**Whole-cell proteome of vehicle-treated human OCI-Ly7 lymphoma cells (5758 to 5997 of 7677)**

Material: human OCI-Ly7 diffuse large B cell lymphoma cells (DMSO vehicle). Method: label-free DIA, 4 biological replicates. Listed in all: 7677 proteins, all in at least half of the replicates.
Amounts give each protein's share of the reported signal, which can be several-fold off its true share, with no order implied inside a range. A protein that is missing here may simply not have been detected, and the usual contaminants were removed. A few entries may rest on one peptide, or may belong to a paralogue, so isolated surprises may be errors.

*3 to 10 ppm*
Prostatic acid phosphatase (ACP3) [P15309]
Cytosolic carboxypeptidase 1 (AGTPBP1) [Q9UPW5]
RAC-alpha serine/threonine-protein kinase (AKT1) [P31749]
Alpha-ketoglutarate-dependent dioxygenase alkB homolog 4 (ALKBH4) [Q9NXW9]
Centrosome-associated protein ALMS1 (ALMS1) [Q8TCU4]
Angiomotin (AMOT) [Q4VCS5]
Ankyrin repeat domain-containing protein 11 (ANKRD11) [Q6UB99]
Ankyrin repeat domain-containing protein 36C (ANKRD36C/ANKRD36/ANKRD36B) [Q5JPF3]
Ankyrin repeat domain-containing protein 39 (ANKRD39) [Q53RE8]
Adenine nucleotide translocase lysine N-methyltransferase (ANTKMT) [Q9BQD7]
AP-4 complex subunit beta-1 (AP4B1) [Q9Y6B7]
AP-5 complex subunit zeta-1 (AP5Z1) [O43299]
DNA-(apurinic or apyrimidinic site) endonuclease 2 (APEX2) [Q9UBZ4]
DNA dC->dU-editing enzyme APOBEC-3C (APOBEC3C) [Q9NRW3]
Cotranscriptional regulator ARB2A (ARB2A) [Q8WUF8]
ADP-ribosylation factor-like protein 6-interacting protein 6 (ARL6IP6) [Q8N6S5]
ATPase family AAA domain-containing protein 2B (ATAD2B) [Q9ULI0]
Autophagy-related protein 16-1 (ATG16L1) [Q676U5]
Cysteine protease ATG4C (ATG4C) [Q96DT6]
Mitochondrial inner membrane protease ATP23 homolog (ATP23) [Q9Y6H3]
All-trans retinoic acid-induced differentiation factor (ATRAID) [Q6UW56]
Protein BANP (BANP) [Q8N9N5]
BCAS3 microtubule associated cell migration factor (BCAS3) [Q9H6U6]
Phospholipid transfer protein C2CD2L (C2CD2L) [O14523]
CDK2-associated and cullin domain-containing protein 1 (CACUL1) [Q86Y37]
Calmodulin-regulated spectrin-associated protein 1 (CAMSAP1) [Q5T5Y3]
Soluble calcium-activated nucleotidase 1 (CANT1) [Q8WVQ1]
Chromobox protein homolog 2 (CBX2) [Q14781]
Coiled-coil domain-containing protein 90B, mitochondrial (CCDC90B) [Q9GZT6]
Coiled-coil domain-containing protein 97 (CCDC97) [Q96F63]
Cyclin-C (CCNC) [P24863]
Cyclin-dependent kinase 16 (CDK16) [Q00536]
Cyclin-dependent kinase 17 (CDK17/CDK16/CDK18) [Q00537]
Cyclin-dependent kinase inhibitor 1B (CDKN1B) [P46527]
Centromere protein T (CENPT) [Q96BT3]
Choline/ethanolamine kinase (CHKB) [Q9Y259]
Cytosolic iron-sulfur assembly component 3 (CIAO3) [Q9H6Q4]
Calcium and integrin-binding protein 1 (CIB1) [Q99828]
Bis(monoacylglycero)phosphate synthase CLN5 (CLN5) [O75503]
CCR4-NOT transcription complex subunit 8 (CNOT8) [Q9UFF9]
Cytochrome c oxidase assembly factor 1 homolog (COA1) [Q9GZY4]
Ubiquinone biosynthesis O-methyltransferase, mitochondrial (COQ3) [Q9NZJ6]
Atypical kinase COQ8A, mitochondrial (COQ8A) [Q8NI60]
Coronin-2B (CORO2B) [Q9UQ03]
EF-hand calcium-binding domain-containing protein 4B (CRACR2A) [Q9BSW2]
Peroxisomal carnitine O-octanoyltransferase (CROT) [Q9UKG9]
Catenin delta-1 (CTNND1) [O60716]
Pro-cathepsin H (CTSH) [P09668]
Dystroglycan 1 (DAG1) [Q14118]
DDB1- and CUL4-associated factor 15 (DCAF15) [Q66K64]
m7GpppN-mRNA hydrolase (DCP2) [Q8IU60]
Deoxycytidylate deaminase (DCTD) [P32321]
DNA damage-binding protein 2 (DDB2) [Q92466]
Differentially expressed in FDCP 8 homolog (DEF8) [Q6ZN54]
ATP-dependent RNA helicase DHX58 (DHX58) [Q96C10]
Dynamin-1 (DNM1) [Q05193]
Protein downstream neighbor of Son (DONSON) [Q9NYP3]
2-(3-amino-3-carboxypropyl)histidine synthase subunit 2 (DPH2) [Q9BQC3]
Probable E3 ubiquitin-protein ligase DTX2 (DTX2) [Q86UW9]
tRNA-dihydrouridine(16/17) synthase [NAD(P)(+)]-like (DUS1L) [Q6P1R4]
Segment polarity protein dishevelled homolog DVL-3 (DVL3) [Q92997]
ELL-associated factor 1 (EAF1) [Q96JC9]
Endonuclease/exonuclease/phosphatase family domain-containing protein 1 (EEPD1) [Q7L9B9]
Cytosolic endo-beta-N-acetylglucosaminidase (ENGASE) [Q8NFI3]
Epiplakin (EPPK1) [P58107]
Serine/threonine-protein kinase/endoribonuclease IRE1 (ERN1) [O75460]
Protein FAM168A (FAM168A) [Q92567]
Protein FAM234B (FAM234B) [A2RU67]
F-box only protein 21 (FBXO21) [O94952]
Ferrochelatase, mitochondrial (FECH) [P22830]
FYVE, RhoGEF and PH domain-containing protein 4 (FGD4/FGD1) [Q96M96]
Fibronectin type III domain-containing protein 3B (FNDC3B) [Q53EP0]
tRNA (cytidine(32)/guanosine(34)-2'-O)-methyltransferase (FTSJ1) [Q9UET6]
Guanidinoacetate N-methyltransferase (GAMT) [Q14353]
Glycine cleavage system H protein, mitochondrial (GCSH) [P23434]
Vitamin K-dependent gamma-carboxylase (GGCX) [P38435]
Beta-galactosidase (GLB1) [P16278]
G patch domain-containing protein 3 (GPATCH3) [Q96I76]
Glutamate receptor-interacting protein 1 (GRIP1) [Q9Y3R0]
G protein-coupled receptor kinase 6 (GRK6) [P43250]
Glutathione S-transferase C-terminal domain-containing protein (GSTCD) [Q8NEC7]
GTP-binding protein 2 (GTPBP2) [Q9BX10]
Glucoside xylosyltransferase 1 (GXYLT1) [Q4G148]
Heat shock factor protein 2 (HSF2) [Q03933]
Hyccin 2 (HYCC2) [Q8IXS8]
Inhibitor of nuclear factor kappa-B kinase subunit epsilon (IKBKE) [Q14164]
Chromatin-remodeling ATPase INO80 (INO80) [Q9ULG1]
IQ calmodulin-binding motif-containing protein 1 (IQCB1) [Q15051]
Inositol 1,4,5-trisphosphate receptor-interacting protein (ITPRIP) [Q8IWB1]
Protein JTB (JTB) [O76095]
Kelch repeat and BTB domain-containing protein 8 (KBTBD8) [Q8NFY9]
Lysine-specific demethylase 2B (KDM2B) [Q8NHM5]
Lysine-specific demethylase 3A (KDM3A) [Q9Y4C1]
Kinase D-interacting substrate of 220 kDa (KIDINS220) [Q9ULH0]
Kinesin-like protein KIF18A (KIF18A) [Q8NI77]
Kelch-like protein 11 (KLHL11) [Q9NVR0]
Kelch-like protein 7 (KLHL7) [Q8IXQ5]
Histone-lysine N-methyltransferase 2C (KMT2C) [Q8NEZ4]
Krev interaction trapped protein 1 (KRIT1) [O00522]
Lysosomal-associated transmembrane protein 4A (LAPTM4A) [Q15012]
Lipopolysaccharide-induced tumor necrosis factor-alpha factor (LITAF) [Q99732]
LIX1-like protein (LIX1L) [Q8IVB5]
Limb region 1 protein homolog (LMBR1) [Q8WVP7]
Serine/threonine-protein kinase LMTK2 (LMTK2) [Q8IWU2]
MAD2L1-binding protein (MAD2L1BP) [Q15013]
Transcription factor MafK (MAFK) [O60675]
Mitogen-activated protein kinase kinase kinase 1 (MAP3K1) [Q13233]
Microtubule-associated protein 9 (MAP9) [Q49MG5]
Target of rapamycin complex 2 subunit MAPKAP1 (MAPKAP1) [Q9BPZ7]
Methyl-CpG-binding domain protein 1 (MBD1) [Q9UIS9]
tRNA N(3)-cytidine methyltransferase METTL8, mitochondrial (METTL8) [Q9H825]
Alpha-1,3-mannosyl-glycoprotein 2-beta-N-acetylglucosaminyltransferase (MGAT1) [P26572]
Calcium uptake protein 1, mitochondrial (MICU1) [Q9BPX6]
Cyanocobalamin reductase / alkylcobalamin dealkylase (MMACHC) [Q9Y4U1]
Cobalamin trafficking protein CblD (MMADHC) [Q9H3L0]
Protein MMS22-like (MMS22L) [Q6ZRQ5]
Adenylyltransferase and sulfurtransferase MOCS3 (MOCS3) [O95396]
rRNA methyltransferase 2, mitochondrial (MRM2) [Q9UI43]
Phosphatidylinositol-3,5-bisphosphate 3-phosphatase MTMR4 (MTMR4) [Q9NYA4]
Peptide chain release factor 1, mitochondrial (MTRF1) [O75570]
Mitochondrial ubiquitin ligase activator of NFKB 1 (MUL1) [Q969V5]
Adenine DNA glycosylase (MUTYH) [Q9UIF7]
Myeloid-associated differentiation marker (MYADM) [Q96S97]
Unconventional myosin-VI (MYO6) [Q9UM54]
SOSS complex subunit B1 (NABP2) [Q9BQ15]
Nuclear prelamin A recognition factor (NARF) [Q9UHQ1]
Protein NDRG1 (NDRG1) [Q92597]
Serine/threonine-protein kinase Nek3 (NEK3) [P51956]
Serine/threonine-protein kinase Nek6 (NEK6) [Q9HC98]
NF-kappa-B inhibitor-interacting Ras-like protein 2 (NKIRAS2) [Q9NYR9]
Nuclear receptor subfamily 2 group C member 2 (NR2C2) [P49116]
Uridine diphosphate glucose pyrophosphatase NUDT22 (NUDT22) [Q9BRQ3]
Diphosphoinositol polyphosphate phosphohydrolase 2 (NUDT4) [Q9NZJ9]
NTF2-related export protein 1 (NXT1) [Q9UKK6]
Origin recognition complex subunit 1 (ORC1) [Q13415]
Poly(ADP-ribose) glycohydrolase (PARG) [Q86W56]
Pyruvate carboxylase, mitochondrial (PC) [P11498]
Lysine-specific demethylase PHF2 (PHF2) [O75151]
GPI-anchor transamidase component PIGU (PIGU) [Q9H490]
Type 2 phosphatidylinositol 4,5-bisphosphate 4-phosphatase (PIP4P2) [Q8N4L2]
Lysosomal phospholipase A and acyltransferase (PLA2G15) [Q8NCC3]
1-phosphatidylinositol 4,5-bisphosphate phosphodiesterase beta-3 (PLCB3) [Q01970]
Pleckstrin homology domain-containing family G member 2 (PLEKHG2) [Q9H7P9]
Pleckstrin homology domain-containing family O member 1 (PLEKHO1) [Q53GL0]
Phosphomannomutase 1 (PMM1) [Q92871]
Arginine/serine-rich protein PNISR (PNISR) [Q8TF01]
Protein POF1B (POF1B) [Q8WVV4]
Protein O-glucosyltransferase 1 (POGLUT1) [Q8NBL1]
DNA polymerase epsilon subunit 2 (POLE2) [P56282]
DNA polymerase subunit gamma-2 (POLG2) [Q9UHN1]
Periostin (POSTN) [Q15063]
Protein phosphatase 1 regulatory subunit 12C (PPP1R12C) [Q9BZL4]
Protein kinase C theta type (PRKCQ) [Q04759]
Proline-rich protein 14 (PRR14) [Q9BWN1]
Protein PRR14L (PRR14L) [Q5THK1]
Pentatricopeptide repeat-containing protein 2, mitochondrial (PTCD2) [Q8WV60]
PWWP domain-containing protein 2A (PWWP2A) [Q96N64]
Pygopus homolog 2 (PYGO2) [Q9BRQ0]
DNA repair and recombination protein RAD54B (RAD54B) [Q9Y620]
Retinoic acid-induced protein 1 (RAI1) [Q7Z5J4]
Ras GTPase-activating protein 1 (RASA1) [P20936]
Ras association domain-containing protein 1 (RASSF1) [Q9NS23]
Retinoblastoma-like protein 1 (RBL1) [P28749]
Probable RNA-binding protein 23 (RBM23) [Q86U06]
RNA-binding protein 47 (RBM47) [A0AV96]
Retroelement silencing factor 1 (RESF1) [Q9HCM1]
Zinc finger protein Rlf (RLF) [Q13129]
Required for meiotic nuclear division protein 1 homolog (RMND1) [Q9NWS8]
E3 ubiquitin-protein ligase RNF5 (RNF5) [Q99942]
Putative RNA polymerase II subunit B1 CTD phosphatase RPAP2 (RPAP2) [Q8IXW5]
Ribonuclease P protein subunit p14 (RPP14) [O95059]
Ribosomal protein S6 kinase alpha-5 (RPS6KA5) [O75582]
Protein associated with UVRAG as autophagy enhancer (RUBCNL) [Q9H714]
S100P-binding protein (S100PBP) [Q96BU1]
Sodium channel and clathrin linker 1 (SCLT1) [Q96NL6]
Secernin-3 (SCRN3) [Q0VDG4]
Selenocysteine insertion sequence-binding protein 2-like (SECISBP2L) [Q93073]
Ethanolaminephosphotransferase 1 (SELENOI) [Q9C0D9]
Shiftless antiviral inhibitor of ribosomal frameshifting protein (SHFL) [Q9NUL5]
Nucleotide exchange factor SIL1 (SIL1) [Q9H173]
Paired amphipathic helix protein Sin3b (SIN3B) [O75182]
NAD-dependent protein deacetylase sirtuin-3, mitochondrial (SIRT3) [Q9NTG7]
Solute carrier family 12 member 9 (SLC12A9) [Q9BXP2]
Solute carrier family 25 member 16 (SLC25A16) [P16260]
Solute carrier family 2, facilitated glucose transporter member 3 (SLC2A3/SLC2A14) [P11169]
Solute carrier family 35 member E1 (SLC35E1) [Q96K37]
Sodium-coupled neutral amino acid transporter 7 (SLC38A7) [Q9NVC3]
Zinc transporter ZIP1 (SLC39A1) [Q9NY26]
Small integral membrane protein 13 (SMIM13) [P0DJ93]
Protein-lysine N-methyltransferase SMYD4 (SMYD4) [Q8IYR2]
Sorting nexin-30 (SNX30) [Q5VWJ9]
SPATS2-like protein (SPATS2L) [Q9NUQ6]
Signal peptidase complex subunit 1 (SPCS1) [Q9Y6A9]
Sterol regulatory element-binding protein 2 (SREBF2) [Q12772]
Protein phosphatase Slingshot homolog 2 (SSH2) [Q76I76]
Serine/threonine-protein kinase 38-like (STK38L) [Q9Y2H1]
STE20-related kinase adapter protein alpha (STRADA) [Q7RTN6]
TATA box-binding protein-associated factor RNA polymerase I subunit C (TAF1C) [Q15572]
TAF6-like RNA polymerase II p300/CBP-associated factor-associated factor 65 kDa subunit 6L (TAF6L) [Q9Y6J9]
Serine/threonine-protein kinase TAO2 (TAOK2) [Q9UL54]
tRNA (guanosine(18)-2'-O)-methyltransferase TARBP1 (TARBP1) [Q13395]
Transcription factor 20 (TCF20) [Q9UGU0]
Transcription elongation factor, mitochondrial (TEFM) [Q96QE5]
TERF1-interacting nuclear factor 2 (TINF2) [Q9BSI4]
Toll-like receptor 7 (TLR7) [Q9NYK1]
Toll-like receptor 9 (TLR9) [Q9NR96]
Transmembrane protein 135 (TMEM135) [Q86UB9]
Transmembrane protein 186 (TMEM186) [Q96B77]
Trimethyllysine dioxygenase, mitochondrial (TMLHE) [Q9NVH6]
Tensin-3 (TNS3/TNS1) [Q68CZ2]
TNF receptor-associated factor 4 (TRAF4) [Q9BUZ4]
tRNA (guanine(10)-N(2))-methyltransferase TRMT11 (TRMT11) [Q7Z4G4]
Transient receptor potential cation channel subfamily M member 7 (TRPM7) [Q96QT4]
Tubulin epsilon chain (TUBE1) [Q9UJT0]
tRNA wybutosine-synthesizing protein 3 homolog (TYW3) [Q6IPR3]
Ubiquitin domain-containing protein 2 (UBTD2) [Q8WUN7]
Ubiquitin-conjugating enzyme E2 variant 3 (UEVLD) [Q8IX04]
Regulator of nonsense transcripts 3A (UPF3A) [Q9H1J1]
Cytochrome b-c1 complex subunit 10 (UQCR11) [O14957]
Ubiquitin carboxyl-terminal hydrolase 28 (USP28) [Q96RU2]
Protein N-lysine methyltransferase METTL21D (VCPKMT) [Q9H867]
Vascular endothelial zinc finger 1 (VEZF1) [Q14119]
von Hippel-Lindau disease tumor suppressor (VHL) [P40337]
Vacuolar protein sorting-associated protein 37A (VPS37A) [Q8NEZ2]
Vacuolar protein sorting-associated protein 37C (VPS37C) [A5D8V6]
WW domain-binding protein 4 (WBP4) [O75554]
Protein WWC3 (WWC3) [Q9ULE0]
Endoribonuclease YbeY (YBEY) [P58557]
Zinc finger and BTB domain-containing protein 21 (ZBTB21) [Q9ULJ3]
Zinc finger and BTB domain-containing protein 7B (ZBTB7B) [O15156]
Zinc finger CCHC domain-containing protein 9 (ZCCHC9) [Q8N567]
Palmitoyltransferase ZDHHC5 (ZDHHC5) [Q9C0B5]
Protrudin (ZFYVE27) [Q5T4F4]
Zinc finger protein 101 (ZNF101) [Q8IZC7]
Zinc finger protein 362 (ZNF362) [Q5T0B9]
Zinc finger protein 768 (ZNF768) [Q9H5H4]
Zinc finger protein 865 (ZNF865) [P0CJ78]
Zinc finger protein 90 (ZNF90) [Q03938]
Zinc-regulated GTPase metalloprotein activator 1B (ZNG1B/ZNG1A) [Q8IUF1]
Zinc finger SWIM domain-containing protein 8 (ZSWIM8) [A7E2V4]